# Danio rerio thumpd1 (THUMP domain-containing protein 1)

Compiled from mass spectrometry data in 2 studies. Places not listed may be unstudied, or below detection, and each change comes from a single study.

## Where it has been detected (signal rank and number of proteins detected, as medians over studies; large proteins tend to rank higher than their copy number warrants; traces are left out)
* PAC2 cells: no. 1700 of 6400 (1 study)
* larval trunk: no. 4300 of 6800 (1 study)

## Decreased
* day 28 (late stationary phase) vs day 4 (early exponential phase) [zebrafish PAC2 embryonic cell line cultured cells]: 3.1x (n=3)
* day 18 (early stationary phase) vs day 7 (mid-exponential phase) [zebrafish PAC2 embryonic cell line cultured cells]: 2.1x (n=3)